# Acadm (Medium-chain specific acyl-CoA dehydrogenase, mitochondrial) in Mus musculus (entries 1 to 276 of 553)

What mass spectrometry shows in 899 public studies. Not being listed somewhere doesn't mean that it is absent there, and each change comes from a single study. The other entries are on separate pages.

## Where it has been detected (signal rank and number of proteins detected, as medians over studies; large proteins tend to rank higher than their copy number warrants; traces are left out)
- adipose tissue  no. 26 of 6500 (1 study)
- brown adipose tissue  no. 30 of 3800 (12 studies, middle half 21 to 44)
- left ventricle  no. 33 of 4600 (7 studies, 8 to 54)
- kidney tubules  no. 39 of 6100 (2 studies, 32 to 46)
- right ventricle  no. 42 of 4800 (4 studies, 33 to 49)
- gonadal adipose tissue  no. 49 of 6400 (1 study)
- heart infarct border zone  no. 40 of 2900 (1 study)
- kidney  no. 53 of 4600 (29 studies, middle half 28 to 80)
- left atrium  no. 61 of 5300 (2 studies, 31 to 91)
- right atrium  no. 66 of 5500 (2 studies, 37 to 95)
- heart  no. 52 of 3300 (40 studies, middle half 33 to 72)
- cardiomyocytes  no. 37 of 1600 (4 studies, 32 to 65)
- heart left ventricle  no. 48 of 2500 (8 studies, middle half 38 to 62)
- gonadal white adipocytes  no. 84 of 7600 (1 study)
- subcutaneous adipose tissue  no. 90 of 6200 (2 studies)
- kidney (Mus musculus with Mouse kidney parvovirus)  no. 56 of 2100 (1 study)
- subcutaneous white adipose tissue  no. 120 of 6100 (3 studies, 58 to 210)
- visceral adipose tissue  no. 120 of 6300 (2 studies, 110 to 130)
- kidney cortex  no. 75 of 1700 (2 studies, 61 to 89)
- primary hepatocytes  no. 130 of 4900 (2 studies, 91 to 170)
- muscle-tendon junction  no. 120 of 3400 (1 study)
- large intestine  no. 180 of 7300 (1 study)
- thoracic aorta  no. 150 of 4400 (2 studies, 82 to 210)
- soleus muscle  no. 120 of 2700 (9 studies, middle half 91 to 200)
- epididymal white adipose tissue  no. 150 of 4800 (5 studies, 88 to 470)
- hepatoma cells  no. 210 of 8600 (1 study)
- granulosa cells  no. 130 of 3200 (1 study)
- diaphragm  no. 180 of 6100 (1 study)
- intestinal epithelial cells  no. 210 of 7300 (1 study)
- liver  no. 160 of 4400 (98 studies, middle half 120 to 240)
- hepatocytes  no. 150 of 3600 (6 studies, 64 to 630)
- astrocytes  no. 210 of 6800 (2 studies, 170 to 250)
- small intestine  no. 180 of 5200 (3 studies, 96 to 320)
- quadriceps muscle  no. 150 of 3100 (3 studies, 150 to 360)
- trachea  no. 98 of 1300 (1 study)
- rectus femoris muscle  no. 140 of 2700 (1 study)
- kidney glomerulus  no. 260 of 8800 (1 study)
- aortic arch  no. 130 of 1700 (3 studies, 120 to 380)
- abscess interface (Mus musculus with Staphylococcus aureus)  no. 150 of 2200 (1 study)
- Y1 cells  no. 190 of 3400 (1 study)
- cardiac outflow tract  no. 260 of 6200 (1 study)
- skeletal muscle  no. 180 of 2800 (17 studies, middle half 130 to 220)
- glomeruli  no. 330 of 9700 (1 study)
- type II pneumocytes  no. 140 of 1600 (1 study)
- extensor digitorum longus muscle  no. 200 of 3400 (2 studies, 180 to 220)
- orthotopic ovarian tumor  no. 110 of 930 (1 study)
- colon epithelium (Mus musculus with Citrobacter rodentium)  no. 300 of 6300 (1 study)
- small intestine epithelium  no. 250 of 4200 (2 studies, 140 to 370)
- muscle  no. 230 of 3500 (3 studies, 220 to 250)
- colon enterocytes  no. 160 of 1500 (1 study)
- gastric epithelial cells  no. 270 of 4400 (1 study)
- aorta  no. 210 of 2800 (6 studies, 100 to 700)
- tibialis anterior muscle  no. 180 of 1900 (4 studies, 150 to 250)
- glomerulus  no. 270 of 4200 (5 studies, 140 to 550)
- stomach  no. 370 of 7700 (3 studies, 160 to 620)
- triceps brachii muscle  no. 200 of 2000 (1 study)
- colon epithelial cells  no. 310 of 4700 (5 studies, 180 to 2600)
- gastrocnemius muscle  no. 210 of 2300 (8 studies, middle half 170 to 250)
- submandibular gland  no. 280 of 3900 (1 study)
- pluripotent stem cells  no. 390 of 7000 (1 study)
- splenic red pulp macrophages  no. 380 of 6400 (1 study)
- middle cerebral artery  no. 160 of 1100 (1 study)
- gonadal white adipose tissue  no. 160 of 1000 (1 study)
- cortical cultures  no. 330 of 4200 (1 study)
- N9 microglia  no. 400 of 6300 (1 study)
- bone marrow-derived dendritic cells (Mus musculus with Murine coronavirus)  no. 260 of 2600 (1 study)
- dorsal root ganglion macrophages  no. 220 of 1900 (1 study)
- KP-1 cells  no. 320 of 3600 (1 study)
- EpH4 cells  no. 230 of 1800 (1 study)
- colon absorptive progenitor cells  no. 220 of 1600 (1 study)
- reprogrammed hepatocytes  no. 330 of 3800 (1 study)
- proximal colon  no. 430 of 5900 (1 study)
- jejunum  no. 380 of 4500 (4 studies, 250 to 610)
- skeletal muscle fibers  no. 220 of 1500 (3 studies, 52 to 340)
- blood myeloid cells  no. 450 of 6000 (1 study)
- microglia  no. 440 of 5600 (10 studies, middle half 350 to 760)
- back skin  no. 350 of 3600 (1 study)
- neuroblastoma tumor  no. 550 of 8200 (2 studies, 380 to 710)
- mesangial cells  no. 360 of 3500 (1 study)
- distal colon  no. 480 of 6000 (1 study)
- alveolar type 2 cells  no. 380 of 3700 (1 study)
- LM3 cells  no. 480 of 5800 (1 study)
- colon crypt stem cells  no. 250 of 1600 (1 study)
- KPK cells  no. 390 of 3700 (1 study)
- intestine  no. 500 of 6000 (4 studies, 330 to 1200)
- podocytes  no. 480 of 5500 (2 studies, 390 to 580)
- sciatic nerve  no. 530 of 6400 (5 studies, 360 to 750)
- circle of Willis  no. 420 of 4000 (1 study)
- ovary  no. 560 of 6900 (2 studies, 300 to 820)
- embryonic heart ventricle  no. 150 of 500 (1 study)
- colon tuft cells  no. 200 of 830 (1 study)
- brain endothelial cells  no. 380 of 3100 (7 studies, 200 to 900)
- cortical cultures (Mus musculus with Human alphaherpesvirus 1)  no. 440 of 4100 (1 study)
- liver-recruited macrophages  no. 470 of 4600 (1 study)
- macrophages  no. 510 of 5500 (2 studies, 360 to 670)
- kidney abscess (Mus musculus with Staphylococcus aureus)  no. 320 of 2100 (1 study)
- C2C12 cells  no. 550 of 6100 (2 studies, 460 to 640)
- paw skin  no. 610 of 6900 (2 studies, 590 to 620)
- heart endothelial cells  no. 210 of 820 (1 study)
- cortical astrocytes  no. 460 of 3900 (2 studies, 320 to 610)
- colon secretory progenitor cells  no. 250 of 1100 (1 study)
- urine  no. 280 of 1300 (2 studies, 230 to 330)
- mini-oocytes  no. 600 of 6000 (1 study)
- hematopoietic progenitor cells  no. 620 of 6600 (1 study)
- IMG microglial cells  no. 690 of 7700 (2 studies, 460 to 920)
- thymus  no. 690 of 7800 (3 studies, 160 to 820)
- ear dermis  no. 350 of 2000 (1 study)
- flexor digitorum brevis muscle  no. 330 of 1700 (1 study)
- cecum  no. 530 of 4200 (1 study)
- hippocampal neurons  no. 700 of 7300 (2 studies, 650 to 740)
- carotid artery  no. 140 of 300 (1 study)
- C2C12 myotubes  no. 510 of 3700 (4 studies, 250 to 1100)
- alveolar macrophages  no. 530 of 4000 (1 study)
- intestinal organoids  no. 560 of 4600 (3 studies, 430 to 800)
- hematopoietic stem cells  no. 330 of 1500 (3 studies, 160 to 730)
- aortic root  no. 420 of 2400 (1 study)
- iKras PDAC cells  no. 610 of 5100 (1 study)
- small mesenteric artery  no. 290 of 1100 (1 study)
- mIMCD-3 cells  no. 630 of 5100 (2 studies, 550 to 700)
- Hoxb8-derived macrophages  no. 630 of 5100 (2 studies, 570 to 690)
- cultured microglia  no. 740 of 7000 (1 study)
- peritoneal macrophages  no. 730 of 6800 (1 study)
- embryonic stem cells  no. 620 of 4900 (26 studies, middle half 480 to 790)
- plantaris muscle  no. 150 of 300 (1 study)
- dorsal root ganglion  no. 800 of 7900 (3 studies, 520 to 830)
- feces (microbial community with Mus musculus)  no. 210 of 530 (2 studies, 130 to 300)
- forebrain  no. 640 of 4700 (2 studies, 260 to 1000)
- colon  no. 550 of 3400 (11 studies, middle half 450 to 700)
- cortical GFP-negative cells  no. 590 of 3900 (2 studies, 480 to 700)
- superior mesenteric artery  no. 480 of 2400 (1 study)
- midbrain  no. 690 of 5100 (1 study)
- CGR8 cells  no. 760 of 6000 (1 study)
- back skin dermis  no. 420 of 1900 (1 study)
- cancer-associated fibroblasts  no. 740 of 5500 (1 study)
- J774A.1 cells  no. 770 of 5900 (1 study)
- preosteoclasts  no. 760 of 5600 (1 study)
- mast cells  no. 830 of 6600 (1 study)
- spermatogonia  no. 790 of 5900 (2 studies, 670 to 920)
- blastocyst  no. 680 of 4300 (4 studies, 170 to 920)
- B16 cells  no. 780 of 5600 (1 study)
- lung  no. 750 of 5000 (21 studies, middle half 520 to 920)
- lymph node fibroblastic reticular cells  no. 550 of 2800 (1 study)
- GT1-7 cells  no. 640 of 3700 (1 study)
- colon (Mus musculus with Citrobacter rodentium)  no. 730 of 4700 (1 study)
- saliva  no. 560 of 2700 (1 study)
- spleen  no. 890 of 7000 (10 studies, middle half 720 to 1200)
- tendon  no. 580 of 3000 (2 studies, 140 to 1000)
- γδT17 cells  no. 840 of 6100 (1 study)
- spinal cord neural stem cells  no. 790 of 5400 (1 study)
- neural retina  no. 870 of 6200 (2 studies, 680 to 1100)
- gastruloids  no. 780 of 5000 (1 study)
- hypothalamus  no. 860 of 6000 (7 studies, 530 to 2200)
- nucleus accumbens  no. 820 of 5400 (1 study)
- cortical thymic epithelial cells  no. 610 of 2900 (1 study)
- LLC cells  no. 830 of 5500 (1 study)
- inhibitory forebrain neurons  no. 690 of 3800 (1 study)
- lacrimal gland  no. 430 of 1500 (1 study)
- glomerular endothelial cells  no. 710 of 4000 (1 study)
- BV-2 cells  no. 880 of 6000 (5 studies, 690 to 1000)
- osteoclasts  no. 670 of 3400 (1 study)
- pelvis  no. 900 of 6100 (1 study)
- RAW264.7 cells  no. 820 of 5100 (4 studies, 270 to 1000)
- AML12 cells  no. 740 of 4100 (3 studies, 590 to 1400)
- kidney medullary cells  no. 750 of 4200 (1 study)
- thalamus  no. 1100 of 8800 (1 study)
- sublingual gland  no. 740 of 3900 (1 study)
- CT26 cells  no. 550 of 2100 (1 study)
- muscle stem cells  no. 930 of 5900 (2 studies, 380 to 1500)
- testis  no. 880 of 5200 (9 studies, middle half 560 to 1000)
- tenocytes  no. 970 of 6200 (1 study)
- skeletal muscle endothelial cells  no. 350 of 810 (1 study)
- cerebral microvessels  no. 600 of 2300 (1 study)
- small cell lung cancer cells  no. 950 of 5700 (1 study)
- liver sinusoidal endothelial cells  no. 1000 of 6500 (1 study)
- pulmonary artery smooth muscle cells  no. 600 of 2200 (1 study)
- lung tumor  no. 900 of 5000 (2 studies, 850 to 960)
- pancreatic cancer cells  no. 1100 of 7100 (1 study)
- fibroblasts  no. 1000 of 6400 (2 studies, 760 to 1300)
- ileum  no. 510 of 1600 (3 studies, 320 to 660)
- T cells  no. 920 of 5100 (4 studies, 630 to 2300)
- retina  no. 720 of 3100 (15 studies, middle half 470 to 820)
- bone marrow-derived dendritic cells  no. 700 of 2900 (2 studies, 150 to 1200)
- CD4+ T cells  no. 1100 of 6600 (8 studies, middle half 920 to 1500)
- skin  no. 670 of 2600 (4 studies, 490 to 1200)
- immortalized macrophages  no. 770 of 3400 (2 studies, 460 to 1100)
- spleen B cells  no. 1000 of 5900 (2 studies, 900 to 1100)
- bone marrow-derived macrophages  no. 800 of 3600 (13 studies, middle half 680 to 920)
- lineage-negative bone marrow cells  no. 850 of 4000 (1 study)
- forearm bone  no. 1100 of 6400 (1 study)
- pancreas  no. 950 of 4800 (4 studies, 500 to 1600)
- primary myoblasts  no. 970 of 5000 (2 studies, 620 to 1300)
- spinal cord macrophages  no. 1200 of 8400 (1 study)
- spermatocytes  no. 1100 of 7000 (1 study)
- tear fluid  no. 500 of 1300 (2 studies, 360 to 650)
- Hoxb8-FL cells  no. 710 of 2600 (1 study)
- activated splenocytes  no. 990 of 5000 (1 study)
- lung fibroblasts  no. 1200 of 7100 (1 study)
- pancreatic epithelial cells  no. 1000 of 5400 (1 study)
- Paneth cells (Mus musculus with Salmonella enterica)  no. 960 of 4600 (1 study)
- MEF cells  no. 1000 of 5100 (1 study)
- spinal cord stem cell cultures  no. 1000 of 4900 (1 study)
- mixed forebrain culture  no. 830 of 3300 (1 study)
- forepaw  no. 850 of 3500 (1 study)
- Paneth cells  no. 980 of 4600 (1 study)
- prostate  no. 810 of 3100 (2 studies, 440 to 1200)
- activated B cells  no. 1300 of 7800 (2 studies, 1100 to 1500)
- leukemia stem cells  no. 1200 of 6100 (2 studies, 1100 to 1200)
- peritoneal exudate cells  no. 1000 of 4700 (1 study)
- cortico-hippocampal neurons  no. 920 of 3800 (1 study)
- naive CD4+ T cells  no. 880 of 3500 (4 studies, 530 to 1200)
- femur  no. 1200 of 6200 (1 study)
- colonic mucus  no. 590 of 1500 (1 study)
- peritoneal mast cells  no. 1000 of 4700 (1 study)
- NIH-3T3 cells  no. 1000 of 4600 (8 studies, middle half 740 to 1300)
- induced regulatory T cells  no. 930 of 3800 (1 study)
- suprachiasmatic nucleus  no. 600 of 1500 (1 study)
- bone marrow  no. 1000 of 4400 (4 studies, 500 to 1200)
- cardiac endothelial cells  no. 730 of 2100 (1 study)
- lymph node T cells  no. 1300 of 7000 (1 study)
- B cells  no. 1200 of 6000 (3 studies, 890 to 3200)
- fetal liver HSPCs  no. 980 of 3800 (1 study)
- pancreatic cancer organoids  no. 1200 of 5100 (1 study)
- cochlea  no. 580 of 1300 (1 study)
- spleen T cells  no. 940 of 3300 (1 study)
- olfactory bulb  no. 980 of 3600 (3 studies, 500 to 1200)
- B16-F10 cells  no. 1400 of 7400 (1 study)
- calvaria  no. 1100 of 4600 (1 study)
- Neuro-2a cells  no. 1200 of 5200 (4 studies, 830 to 2000)
- ventral tegmental area  no. 930 of 3200 (1 study)
- Hepa 1-6 cells  no. 1300 of 6100 (2 studies, 1200 to 1400)
- preCFU-E bone marrow progenitors  no. 1100 of 4400 (1 study)
- embryonic fibroblasts  no. 1200 of 5000 (25 studies, middle half 1000 to 1800)
- renal proximal tubule cells  no. 760 of 2000 (1 study)
- marginal zone B cells  no. 1200 of 4900 (1 study)
- blood progenitor cells  no. 1500 of 8300 (1 study)
- splenic marginal zone B cells  no. 1200 of 4900 (1 study)
- striatum  no. 1200 of 5100 (9 studies, middle half 1000 to 1400)
- bEnd.3 cells  no. 1200 of 5300 (2 studies, 940 to 1500)
- hippocampal slice culture  no. 720 of 1800 (1 study)
- preMegE bone marrow progenitors  no. 1100 of 4200 (1 study)
- naive CD8+ T cells  no. 1200 of 4700 (2 studies, 1100 to 1300)
- skin fibroblasts  no. 1300 of 5400 (1 study)
- lung adenocarcinoma cells  no. 1300 of 5500 (1 study)
- ileum (Mus musculus with Schistosoma mansoni)  no. 580 of 1100 (1 study)
- blood basophils  no. 1100 of 3700 (1 study)
- natural killer cells  no. 1200 of 4600 (2 studies, 1100 to 1300)
- BMA3.1A7 cells  no. 1300 of 5500 (1 study)
- hepatocellular carcinoma tumor  no. 600 of 1100 (1 study)
- spinal cord  no. 1000 of 3300 (6 studies, 560 to 1200)
- cerebellum  no. 1200 of 4500 (10 studies, middle half 950 to 1500)
- CD8+ T cells  no. 1500 of 6500 (15 studies, middle half 1100 to 1700)
- lung endothelial cells  no. 550 of 900 (1 study)
- morula  no. 900 of 2400 (4 studies, 370 to 1500)
- feces  no. 580 of 990 (1 study)
- cortical neurons  no. 1400 of 5500 (7 studies, 1000 to 2000)
- pancreatic islets  no. 1400 of 5900 (5 studies, 1300 to 2400)
- lens  no. 1000 of 3100 (2 studies, 1000 to 1100)
- bone marrow neutrophils  no. 1200 of 4000 (3 studies, 830 to 1700)
- neural stem cells  no. 1100 of 3600 (4 studies, 260 to 1700)
- immortalized bone marrow-derived macrophages  no. 1300 of 4400 (5 studies, 740 to 1600)
- intestinal crypts  no. 1200 of 3800 (2 studies, 690 to 1600)
- bone marrow-derived macrophages (Mus musculus with Mycobacterium avium)  no. 880 of 2100 (1 study)
- brainstem  no. 1100 of 3300 (1 study)
- cornea  no. 600 of 1000 (2 studies, 560 to 640)
- cerebrospinal fluid  no. 820 of 1800 (1 study)
- ML-1 cells  no. 1600 of 7000 (1 study)
- 3T3-L1 adipocytes  no. 1100 of 3000 (1 study)
- TtT/GF cells  no. 860 of 2000 (1 study)
- NSC-34 cells  no. 1500 of 6300 (1 study)
- MutuDC cells  no. 1600 of 6400 (1 study)
- primary neurons  no. 1900 of 9200 (1 study)
- cortex  no. 1300 of 4200 (3 studies, 640 to 1500)
- dentate gyrus  no. 1200 of 3800 (2 studies, 540 to 1900)
- cornea (Mus musculus with Homo sapiens)  no. 580 of 830 (1 study)
- brain  no. 1400 of 5000 (41 studies, middle half 1200 to 1700)
- liver endothelial cells  no. 1300 of 4100 (1 study)